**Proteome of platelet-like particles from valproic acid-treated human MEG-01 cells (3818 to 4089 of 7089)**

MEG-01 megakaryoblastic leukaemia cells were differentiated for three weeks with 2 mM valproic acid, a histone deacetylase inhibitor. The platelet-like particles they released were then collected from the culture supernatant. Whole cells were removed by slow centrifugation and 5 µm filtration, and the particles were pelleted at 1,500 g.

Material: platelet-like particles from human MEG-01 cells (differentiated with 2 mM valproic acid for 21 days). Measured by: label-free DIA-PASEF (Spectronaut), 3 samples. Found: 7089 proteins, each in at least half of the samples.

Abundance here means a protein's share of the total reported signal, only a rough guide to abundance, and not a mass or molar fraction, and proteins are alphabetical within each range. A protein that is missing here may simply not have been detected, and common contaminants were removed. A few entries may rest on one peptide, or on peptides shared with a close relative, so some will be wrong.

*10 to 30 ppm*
AATF, Protein AATF [Q9NY61]
ACSS1, Acetyl-coenzyme A synthetase 2-like, mitochondrial [Q9NUB1]
AGAP2, Arf-GAP with GTPase, ANK repeat and PH domain-containing protein 2 [Q99490]
AKT1, RAC-alpha serine/threonine-protein kinase [P31749]
ALKBH2, DNA oxidative demethylase ALKBH2 [Q6NS38]
ANAPC4, Anaphase-promoting complex subunit 4 [Q9UJX5]
ANKRD13A, Ankyrin repeat domain-containing protein 13A [Q8IZ07]
ANO6, Anoctamin-6 [Q4KMQ2]
AP3B2, AP-3 complex subunit beta-2 [Q13367]
AP3S1, AP-3 complex subunit sigma-1 [Q92572]
APPL2, DCC-interacting protein 13-beta [Q8NEU8]
ARAF, Serine/threonine-protein kinase A-Raf [P10398]
ARG1, Arginase-1 [P05089]
ARL5A, ADP-ribosylation factor-like protein 5A [Q9Y689]
ARMC1, Armadillo repeat-containing protein 1 [Q9NVT9]
ASDURF, ASNSD1 upstream open reading frame protein [L0R819]
ASF1A, Histone chaperone ASF1A [Q9Y294]
ATP13A2, Polyamine-transporting ATPase 13A2 [Q9NQ11]
AVL9, Late secretory pathway protein AVL9 homolog [Q8NBF6]
BAG5, BAG family molecular chaperone regulator 5 [Q9UL15]
BIN1, Myc box-dependent-interacting protein 1 [O00499]
BRD1, Bromodomain-containing protein 1 [O95696]
C8orf33, UPF0488 protein C8orf33 [Q9H7E9]
CA13, Carbonic anhydrase 13 [Q8N1Q1]
CA3, Carbonic anhydrase 3 [P07451]
CACNA2D2, Voltage-dependent calcium channel subunit alpha-2/delta-2 [Q9NY47]
CALB2, Calretinin [P22676]
CAMK1, Calcium/calmodulin-dependent protein kinase type 1 [Q14012]
CAPN7, Calpain-7 [Q9Y6W3]
CBFB, Core-binding factor subunit beta [Q13951]
CCDC22, Coiled-coil domain-containing protein 22 [O60826]
CCDC25, Coiled-coil domain-containing protein 25 [Q86WR0]
CCN1, CCN family member 1 [O00622]
CCNE1, G1/S-specific cyclin-E1 [P24864]
CCPG1, Cell cycle progression protein 1 [Q9ULG6]
CD276, CD276 antigen [Q5ZPR3]
CD2BP2, CD2 antigen cytoplasmic tail-binding protein 2 [O95400]
CDC123, Translation initiation factor eIF2 assembly protein [O75794]
CDK11B, Cyclin-dependent kinase 11B [P21127]
CDK16, Cyclin-dependent kinase 16 [Q00536]
CEP131, Centrosomal protein of 131 kDa [Q9UPN4]
CFAP298, Cilia- and flagella-associated protein 298 [P57076]
CHCHD2, Coiled-coil-helix-coiled-coil-helix domain-containing protein 2 [Q9Y6H1]
CHCHD7, Coiled-coil-helix-coiled-coil-helix domain-containing protein 7 [Q9BUK0]
CHD6, Chromodomain-helicase-DNA-binding protein 6 [Q8TD26]
CHPF2, Chondroitin sulfate glucuronyltransferase [Q9P2E5]
CHRAC1, Chromatin accessibility complex protein 1 [Q9NRG0]
CHTOP, Chromatin target of PRMT1 protein [Q9Y3Y2]
CIAO2B, Cytosolic iron-sulfur assembly component 2B [Q9Y3D0]
CLASP2, CLIP-associating protein 2 [O75122]
CLCC1, Chloride channel CLIC-like protein 1 [Q96S66]
CLCN7, H(+)/Cl(-) exchange transporter 7 [P51798]
CLN5, Bis(monoacylglycero)phosphate synthase CLN5 [O75503]
CLN8, Protein CLN8 [Q9UBY8]
CLPTM1L, Lipid scramblase CLPTM1L [Q96KA5]
CMSS1, Protein CMSS1 [Q9BQ75]
CMTR1, Cap-specific mRNA (nucleoside-2'-O-)-methyltransferase 1 [Q8N1G2]
COIL, Coilin [P38432]
COL1A1, Collagen alpha-1(I) chain [P02452]
COL23A1, Collagen alpha-1(XXIII) chain [Q86Y22]
COMMD4, COMM domain-containing protein 4 [Q9H0A8]
COQ3, Ubiquinone biosynthesis O-methyltransferase, mitochondrial [Q9NZJ6]
COQ6, Ubiquinone biosynthesis monooxygenase COQ6, mitochondrial [Q9Y2Z9]
COX17, Cytochrome c oxidase copper chaperone [Q14061]
CPA3, Mast cell carboxypeptidase A [P15088]
CREG1, Protein CREG1 [O75629]
CSTF1, Cleavage stimulation factor subunit 1 [Q05048]
CTPS2, CTP synthase 2 [Q9NRF8]
CYB561A3, Lysosomal membrane ascorbate-dependent ferrireductase CYB561A3 [Q8NBI2]
DAB2, Disabled homolog 2 [P98082]
DAXX, Death domain-associated protein 6 [Q9UER7]
DCAF13, DDB1- and CUL4-associated factor 13 [Q9NV06]
DDX41, Probable ATP-dependent RNA helicase DDX41 [Q9UJV9]
DDX60, Probable ATP-dependent RNA helicase DDX60 [Q8IY21]
DHDDS, Dehydrodolichyl diphosphate synthase complex subunit DHDDS [Q86SQ9]
DLG1, Disks large homolog 1 [Q12959]
DNAJC16, DnaJ homolog subfamily C member 16 [Q9Y2G8]
DNMBP, Dynamin-binding protein [Q6XZF7]
DOK1, Docking protein 1 [Q99704]
DTNA, Dystrobrevin alpha [Q9Y4J8]
DUSP12, Dual specificity protein phosphatase 12 [Q9UNI6]
DUSP3, Dual specificity protein phosphatase 3 [P51452]
EFR3A, Protein EFR3 homolog A [Q14156]
EIF2AK4, eIF-2-alpha kinase GCN2 [Q9P2K8]
EIF4E3, Eukaryotic translation initiation factor 4E type 3 [Q8N5X7]
ELOVL1, Very long chain fatty acid elongase 1 [Q9BW60]
EPHX1, Epoxide hydrolase 1 [P07099]
EPN1, Epsin-1 [Q9Y6I3]
ERCC3, General transcription and DNA repair factor IIH helicase/translocase subunit XPB [P19447]
EVL, Ena/VASP-like protein [Q9UI08]
EXOSC5, Exosome complex component RRP46 [Q9NQT4]
EXOSC7, Exosome complex component RRP42 [Q15024]
FAR1, Fatty acyl-CoA reductase 1 [Q8WVX9]
FBXO7, F-box only protein 7 [Q9Y3I1]
FDFT1, Squalene synthase [P37268]
FDX1, Adrenodoxin, mitochondrial [P10109]
FHIT, Bis(5'-adenosyl)-triphosphatase [P49789]
FIBP, Acidic fibroblast growth factor intracellular-binding protein [O43427]
FNTB, Protein farnesyltransferase subunit beta [P49356]
FPR1, fMet-Leu-Phe receptor [P21462]
GBP3, Guanylate-binding protein 3 [Q9H0R5]
GCSH, Glycine cleavage system H protein, mitochondrial [P23434]
GEMIN2, Gem-associated protein 2 [O14893]
GMPPB, Mannose-1-phosphate guanylyltransferase catalytic subunit beta [Q9Y5P6]
GOLGA8M, Golgin subfamily A member 8M [H3BSY2]
GOLIM4, Golgi integral membrane protein 4 [O00461]
GPR89A/GPR89B, Golgi pH regulator A [B7ZAQ6]
GTPBP10, GTP-binding protein 10 [A4D1E9]
HABP2, Factor VII-activating protease [Q14520]
HBG2, Hemoglobin subunit gamma-2 [P69892]
HDAC6, Protein deacetylase HDAC6 [Q9UBN7]
HDHD3, Haloacid dehalogenase-like hydrolase domain-containing protein 3 [Q9BSH5]
HEBP2, Heme-binding protein 2 [Q9Y5Z4]
HEPH, Hephaestin [Q9BQS7]
HLA-DPB1, HLA class II histocompatibility antigen, DP beta 1 chain [P04440]
HSCB, Iron-sulfur cluster co-chaperone protein HscB [Q8IWL3]
ICMT, Protein-S-isoprenylcysteine O-methyltransferase [O60725]
IFT27, Intraflagellar transport protein 27 homolog [Q9BW83]
IL1RN, Interleukin-1 receptor antagonist protein [P18510]
IP6K1, Inositol hexakisphosphate kinase 1 [Q92551]
IPO8, Importin-8 [O15397]
IRF2BP1, Interferon regulatory factor 2-binding protein 1 [Q8IU81]
ISCU, Iron-sulfur cluster assembly enzyme ISCU [Q9H1K1]
ITPR2, Inositol 1,4,5-trisphosphate-gated calcium channel ITPR2 [Q14571]
JPT2, Jupiter microtubule associated homolog 2 [Q9H910]
KALRN, Kalirin [O60229]
KCTD12, BTB/POZ domain-containing protein KCTD12 [Q96CX2]
KHK, Ketohexokinase [P50053]
KIFC1, Kinesin-like protein KIFC1 [Q9BW19]
LCMT1, Leucine carboxyl methyltransferase 1 [Q9UIC8]
LMBR1L, Protein LMBR1L [Q6UX01]
LPCAT1, Lysophosphatidylcholine acyltransferase 1 [Q8NF37]
LRCH4, Leucine-rich repeat and calponin homology domain-containing protein 4 [O75427]
LRWD1, Leucine-rich repeat and WD repeat-containing protein 1 [Q9UFC0]
LTV1, Protein LTV1 homolog [Q96GA3]
MB21D2, Nucleotidyltransferase MB21D2 [Q8IYB1]
MBD2, Methyl-CpG-binding domain protein 2 [Q9UBB5]
MEAK7, MTOR-associated protein MEAK7 [Q6P9B6]
MGME1, Mitochondrial genome maintenance exonuclease 1 [Q9BQP7]
MICAL1, [F-actin]-monooxygenase MICAL1 [Q8TDZ2]
MICU2, Calcium uptake protein 2, mitochondrial [Q8IYU8]
MKI67, Proliferation marker protein Ki-67 [P46013]
MPZL1, Myelin protein zero-like protein 1 [O95297]
MRPL35, Large ribosomal subunit protein bL35m [Q9NZE8]
MRPL53, Large ribosomal subunit protein mL53 [Q96EL3]
MT-CYB, Cytochrome b [P00156]
MTMR9, Myotubularin-related protein 9 [Q96QG7]
MTPN, Myotrophin [P58546]
MYO15B, Unconventional myosin-XVB [Q96JP2]
NAA35, N-alpha-acetyltransferase 35, NatC auxiliary subunit [Q5VZE5]
NAGS, N-acetylglutamate synthase, mitochondrial [Q8N159]
NCALD, Neurocalcin-delta [P61601]
NCAPD2, Condensin complex subunit 1 [Q15021]
NCAPG, Condensin complex subunit 3 [Q9BPX3]
NEDD4L, E3 ubiquitin-protein ligase NEDD4-like [Q96PU5]
NELFB, Negative elongation factor B [Q8WX92]
NFKBIE, NF-kappa-B inhibitor epsilon [O00221]
NMNAT1, Nicotinamide/nicotinic acid mononucleotide adenylyltransferase 1 [Q9HAN9]
NOM1, Nucleolar MIF4G domain-containing protein 1 [Q5C9Z4]
NOP10, H/ACA ribonucleoprotein complex subunit 3 [Q9NPE3]
NRBP1, Nuclear receptor-binding protein [Q9UHY1]
NTAN1, Protein N-terminal asparagine amidohydrolase [Q96AB6]
NTMT1, N-terminal Xaa-Pro-Lys N-methyltransferase 1 [Q9BV86]
NUDT16L1, Tudor-interacting repair regulator protein [Q9BRJ7]
NUP35, Nucleoporin NUP35 [Q8NFH5]
NUP37, Nucleoporin Nup37 [Q8NFH4]
NUTF2, Nuclear transport factor 2 [P61970]
ORC3, Origin recognition complex subunit 3 [Q9UBD5]
OTULIN, Ubiquitin thioesterase otulin [Q96BN8]
PACC1, Proton-activated chloride channel [Q9H813]
PAF1, RNA polymerase II-associated factor 1 homolog [Q8N7H5]
PCYT1A, Choline-phosphate cytidylyltransferase A [P49585]
PDE6D, Retinal rod rhodopsin-sensitive cGMP 3',5'-cyclic phosphodiesterase subunit delta [O43924]
PDE8A, High affinity cAMP-specific and IBMX-insensitive 3',5'-cyclic phosphodiesterase 8A [O60658]
PDRG1, p53 and DNA damage-regulated protein 1 [Q9NUG6]
PDSS1, All trans-polyprenyl-diphosphate synthase PDSS1 [Q5T2R2]
PIGN, GPI ethanolamine phosphate transferase 1 [O95427]
PLCB4, 1-phosphatidylinositol 4,5-bisphosphate phosphodiesterase beta-4 [Q15147]
PLGRKT, Plasminogen receptor (KT) [Q9HBL7]
PLRG1, Pleiotropic regulator 1 [O43660]
POLR2G, DNA-directed RNA polymerase II subunit RPB7 [P62487]
POM121C, Nuclear envelope pore membrane protein POM 121C [A8CG34]
POP4, Ribonuclease P protein subunit p29 [O95707]
POP5, Ribonuclease P/MRP protein subunit POP5 [Q969H6]
PPP1R21, Protein phosphatase 1 regulatory subunit 21 [Q6ZMI0]
PPP6R2, Serine/threonine-protein phosphatase 6 regulatory subunit 2 [O75170]
PPWD1, Peptidylprolyl isomerase domain and WD repeat-containing protein 1 [Q96BP3]
PRSS23, Serine protease 23 [O95084]
PSIP1, PC4 and SFRS1-interacting protein [O75475]
PSMB10, Proteasome subunit beta type-10 [P40306]
PSMF1, Proteasome inhibitor PI31 subunit [Q92530]
Q6ZSR9, Uncharacterized protein FLJ45252
RAB30, Ras-related protein Rab-30 [Q15771]
RAB4B, Ras-related protein Rab-4B [P61018]
RABGAP1L, Rab GTPase-activating protein 1-like [Q5R372]
RABGGTB, Geranylgeranyl transferase type-2 subunit beta [P53611]
RAD23A, UV excision repair protein RAD23 homolog A [P54725]
RBMXL1, RNA binding motif protein, X-linked-like-1 [Q96E39]
RCC1L, RCC1-like G exchanging factor-like protein [Q96I51]
RELCH, RAB11-binding protein RELCH [Q9P260]
RETSAT, All-trans-retinol 13,14-reductase [Q6NUM9]
RIGI, Antiviral innate immune response receptor RIG-I [O95786]
RPE, Ribulose-phosphate 3-epimerase [Q96AT9]
RPF1, Ribosome production factor 1 [Q9H9Y2]
RPP30, Ribonuclease P protein subunit p30 [P78346]
RPP38, Ribonuclease P protein subunit p38 [P78345]
RRP8, Ribosomal RNA-processing protein 8 [O43159]
RSL24D1, Probable ribosome biogenesis protein RLP24 [Q9UHA3]
S100A9, Protein S100-A9 [P06702]
SBNO2, Protein strawberry notch homolog 2 [Q9Y2G9]
SELENON, Selenoprotein N [Q9NZV5]
SELENOS, Selenoprotein S [Q9BQE4]
SEPTIN10, Septin-10 [Q9P0V9]
SERPINE1, Plasminogen activator inhibitor 1 [P05121]
SFT2D2, Vesicle transport protein SFT2B [O95562]
SFXN4, Sideroflexin-4 [Q6P4A7]
SHOC2, Leucine-rich repeat protein SHOC-2 [Q9UQ13]
SLC12A2, Solute carrier family 12 member 2 [P55011]
SLC25A36, Solute carrier family 25 member 36 [Q96CQ1]
SLX9, Ribosome biogenesis protein SLX9 homolog [Q9NSI2]
SMDT1, Essential MCU regulator, mitochondrial [Q9H4I9]
SNX4, Sorting nexin-4 [O95219]
SORBS1, Sorbin and SH3 domain-containing protein 1 [Q9BX66]
SOSTDC1, Sclerostin domain-containing protein 1 [Q6X4U4]
SSPOP, SCO-spondin [A2VEC9]
ST3GAL4, CMP-N-acetylneuraminate-beta-galactosamide-alpha-2,3-sialyltransferase 4 [Q11206]
STAB1, Stabilin-1 [Q9NY15]
STAT6, Signal transducer and activator of transcription 6 [P42226]
STEAP3, Metalloreductase STEAP3 [Q658P3]
STRN4, Striatin-4 [Q9NRL3]
SUPT6H, Transcription elongation factor SPT6 [Q7KZ85]
SYMPK, Symplekin [Q92797]
TAOK1, Serine/threonine-protein kinase TAO1 [Q7L7X3]
TBC1D17, TBC1 domain family member 17 [Q9HA65]
TEC, Tyrosine-protein kinase Tec [P42680]
TEFM, Transcription elongation factor, mitochondrial [Q96QE5]
THEM6, Protein THEM6 [Q8WUY1]
TIAM1, Rho guanine nucleotide exchange factor TIAM1 [Q13009]
TJP2, Tight junction protein 2 [Q9UDY2]
TMCC3, Transmembrane and coiled-coil domain protein 3 [Q9ULS5]
TMEM259, Membralin [Q4ZIN3]
TMEM41B, Transmembrane protein 41B [Q5BJD5]
TOM1L1, TOM1-like protein 1 [O75674]
TRAFD1, TRAF-type zinc finger domain-containing protein 1 [O14545]
TRAPPC9, Trafficking protein particle complex subunit 9 [Q96Q05]
TRIM26, Tripartite motif-containing protein 26 [Q12899]
TRIP4, Activating signal cointegrator 1 [Q15650]
TRIT1, tRNA dimethylallyltransferase [Q9H3H1]
TSKU, Tsukushi [Q8WUA8]
TUBGCP2, Gamma-tubulin complex component 2 [Q9BSJ2]
TUBGCP4, Gamma-tubulin complex component 4 [Q9UGJ1]
TUSC3, Dolichyl-diphosphooligosaccharide--protein glycosyltransferase subunit TUSC3 [Q13454]
TUT4, Terminal uridylyltransferase 4 [Q5TAX3]
TWF1, Twinfilin-1 [Q12792]
TXNRD2, Thioredoxin reductase 2, mitochondrial [Q9NNW7]
UBE2G2, Ubiquitin-conjugating enzyme E2 G2 [P60604]
UBE2R2, Ubiquitin-conjugating enzyme E2 R2 [Q712K3]
UBTF, Nucleolar transcription factor 1 [P17480]
UGDH, UDP-glucose 6-dehydrogenase [O60701]
USP12, Ubiquitin carboxyl-terminal hydrolase 12 [O75317]
USP19, Ubiquitin carboxyl-terminal hydrolase 19 [O94966]
VPS26B, Vacuolar protein sorting-associated protein 26B [Q4G0F5]
VPS45, Vacuolar protein sorting-associated protein 45 [Q9NRW7]
VSIR, V-type immunoglobulin domain-containing suppressor of T-cell activation [Q9H7M9]
WDTC1, WD and tetratricopeptide repeats protein 1 [Q8N5D0]
YKT6, Synaptobrevin homolog YKT6 [O15498]
YPEL5, Protein yippee-like 5 [P62699]
YRDC, Threonylcarbamoyl-AMP synthase [Q86U90]
YTHDC1, YTH domain-containing protein 1 [Q96MU7]
ZFR, Zinc finger RNA-binding protein [Q96KR1]
ZNF25, Zinc finger protein 25 [P17030]
ZSCAN30, Zinc finger and SCAN domain-containing protein 30 [Q86W11]